# Saccharomyces cerevisiae DIA4, Serine--tRNA ligase, mitochondrial [P38705]

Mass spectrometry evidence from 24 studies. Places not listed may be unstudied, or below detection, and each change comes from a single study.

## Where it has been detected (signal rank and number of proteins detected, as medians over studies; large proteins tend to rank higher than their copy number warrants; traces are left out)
  cultured cells | no. 2200 of 3900 (20 studies, middle half 1700 to 2500)

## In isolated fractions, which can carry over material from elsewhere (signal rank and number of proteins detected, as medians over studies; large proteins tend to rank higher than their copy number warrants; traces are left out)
  cultured cells, mitochondria | no. 500 of 2800 (3 studies, 290 to 840)

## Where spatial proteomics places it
  mitochondrion | yeast cells

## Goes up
  whole cells of Saccharomyces cerevisiae strain BY4741; oleate vs glucose as carbon source: 1.5× (n=4)

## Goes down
  Saccharomyces cerevisiae chemostat cultures at dilution rate 0.2 per hour; nitrogen limitation (C/N 50) vs carbon limitation: 1.5× (n=2)
  Saccharomyces cerevisiae chemostat cultures at dilution rate 0.2 per hour; nitrogen limitation (C/N 115) vs carbon limitation: 2× (n=2)
  Saccharomyces cerevisiae cells; 2 h recovery vs YPE growth, wild type: 1.6× (n=3)
  Saccharomyces cerevisiae BY4741 rrp6 deletion cells vs Saccharomyces cerevisiae BY4741 wild-type cells; rrp6 deletion vs wild type, both naive: 1.6× (n=4)